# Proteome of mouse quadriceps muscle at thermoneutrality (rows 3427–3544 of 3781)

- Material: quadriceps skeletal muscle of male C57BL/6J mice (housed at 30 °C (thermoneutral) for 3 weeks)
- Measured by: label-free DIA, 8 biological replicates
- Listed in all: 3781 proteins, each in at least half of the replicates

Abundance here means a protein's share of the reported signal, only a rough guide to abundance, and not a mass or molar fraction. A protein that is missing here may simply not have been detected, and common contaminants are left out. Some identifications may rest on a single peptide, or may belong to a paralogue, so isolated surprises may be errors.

| gene | amount (ppm) | seen in |
| --- | --- | --- |
| Ero1a | 2.1 | 8/8 |
| Mrps17 | 2.1 | 7/8 |
| Dock9 | 2.1 | 8/8 |
| Capn7 | 2.1 | 6/8 |
| Txndc9 | 2.1 | 8/8 |
| Hcfc1 | 2.1 | 7/8 |
| Gstt2 | 2.1 | 6/8 |
| Lama5 | 2.1 | 6/8 |
| Gpr107 | 2.1 | 4/8 |
| Sumo1 | 2.1 | 7/8 |
| Mre11 | 2.1 | 7/8 |
| Ifi205a | 2.1 | 7/8 |
| Mrpl32 | 2.1 | 5/8 |
| Arl6ip1 | 2.1 | 7/8 |
| Mrps2 | 2.1 | 8/8 |
| Abhd10 | 2.1 | 8/8 |
| S100b | 2.1 | 6/8 |
| Ccpg1 | 2.1 | 7/8 |
| Bbof1 | 2.1 | 4/8 |
| Chchd1 | 2.1 | 8/8 |
| Yars2 | 2.1 | 7/8 |
| Cdc123 | 2.1 | 8/8 |
| Aqp7 | 2.1 | 6/8 |
| Rabep1 | 2.1 | 7/8 |
| Plpp1 | 2.1 | 7/8 |
| Swi5 | 2 | 7/8 |
| Ppp1r11 | 2 | 7/8 |
| Nmd3 | 2 | 8/8 |
| Wasl | 2 | 7/8 |
| Bub3 | 2 | 8/8 |
| Cdc37l1 | 2 | 5/8 |
| Rptor | 2 | 5/8 |
| Nadk2 | 2 | 8/8 |
| Hnrnpll | 2 | 6/8 |
| Mta2 | 2 | 8/8 |
| Rras2 | 2 | 8/8 |
| Uba6 | 2 | 7/8 |
| Klhl22 | 2 | 4/8 |
| Fto | 2 | 7/8 |
| Vac14 | 2 | 8/8 |
| Mrpl53 | 2 | 7/8 |
| Q9CRC3 | 2 | 7/8 |
| Asb5 | 2 | 6/8 |
| Gm2a | 2 | 7/8 |
| Bag5 | 2 | 8/8 |
| Vasp | 2 | 7/8 |
| Tkfc | 1.9 | 8/8 |
| Scly | 1.9 | 7/8 |
| Ppcdc | 1.9 | 8/8 |
| Mia2 | 1.9 | 7/8 |
| Hax1 | 1.9 | 7/8 |
| Dnajc5 | 1.9 | 7/8 |
| Nup43 | 1.9 | 7/8 |
| Ric8a | 1.9 | 7/8 |
| Dtd1 | 1.9 | 7/8 |
| Prkcb | 1.9 | 8/8 |
| Ufl1 | 1.9 | 6/8 |
| Ube2j1 | 1.9 | 7/8 |
| Commd1 | 1.9 | 8/8 |
| Tfeb | 1.9 | 7/8 |
| Irs1 | 1.9 | 7/8 |
| Luc7l3 | 1.9 | 5/8 |
| Otulin | 1.9 | 8/8 |
| Mettl13 | 1.9 | 8/8 |
| Pfas | 1.9 | 8/8 |
| Cdc5l | 1.9 | 8/8 |
| Nudt18 | 1.9 | 7/8 |
| Eif4ebp2 | 1.9 | 7/8 |
| Stam | 1.8 | 8/8 |
| Uba52 | 1.8 | 6/8 |
| Sparcl1 | 1.8 | 8/8 |
| Eny2 | 1.8 | 5/8 |
| Chd9 | 1.8 | 8/8 |
| Saraf | 1.8 | 7/8 |
| Ckap5 | 1.8 | 8/8 |
| Ppp6c | 1.8 | 7/8 |
| Cpeb4 | 1.8 | 8/8 |
| Cyp46a1 | 1.8 | 5/8 |
| Impa2 | 1.8 | 6/8 |
| Kpna2 | 1.8 | 8/8 |
| Tmem223 | 1.8 | 7/8 |
| Cyp2d26 | 1.7 | 5/8 |
| Tmem167a | 1.7 | 6/8 |
| Nrip2 | 1.7 | 7/8 |
| Trip12 | 1.7 | 7/8 |
| Vps45 | 1.7 | 8/8 |
| Alg11 | 1.7 | 7/8 |
| Tmem41b | 1.7 | 5/8 |
| Ctsh | 1.7 | 7/8 |
| Arhgef7 | 1.7 | 6/8 |
| Wars2 | 1.7 | 7/8 |
| Raly | 1.7 | 6/8 |
| Sbf1 | 1.7 | 8/8 |
| Slc20a2 | 1.7 | 6/8 |
| Mrps21 | 1.7 | 5/8 |
| Psmg1 | 1.7 | 5/8 |
| Kdm5c/Kdm5d | 1.7 | 6/8 |
| Uap1 | 1.7 | 5/8 |
| Plin5 | 1.7 | 8/8 |
| Cnot1 | 1.7 | 8/8 |
| Ccdc25 | 1.7 | 7/8 |
| Gar1 | 1.7 | 7/8 |
| Ccar1 | 1.7 | 8/8 |
| Abcb4/Abcb1a | 1.7 | 6/8 |
| Dgki | 1.7 | 5/8 |
| Naga | 1.7 | 8/8 |
| Srxn1 | 1.7 | 8/8 |
| Golph3 | 1.7 | 6/8 |
| Prkg1 | 1.7 | 7/8 |
| Ap3d1 | 1.7 | 6/8 |
| Tceal5 | 1.7 | 6/8 |
| Ccdc9 | 1.7 | 7/8 |
| Mief2 | 1.6 | 6/8 |
| Gcat | 1.6 | 7/8 |
| Slc9a6 | 1.6 | 8/8 |
| Csad | 1.6 | 7/8 |
| Abca9 | 1.6 | 8/8 |
| Vti1a | 1.6 | 7/8 |